Title: Sus scrofa Thymidine kinase 2, mitochondrial (TK2)

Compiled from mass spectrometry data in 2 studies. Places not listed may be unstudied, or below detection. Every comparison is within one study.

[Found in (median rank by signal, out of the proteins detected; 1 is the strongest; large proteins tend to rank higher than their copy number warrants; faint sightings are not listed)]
* caudate nucleus — #2900 of 5100 (1 study)
* cerebral cortex — #2900 of 4600 (1 study)
* anterior pituitary cells — #4000 of 6400 (1 study)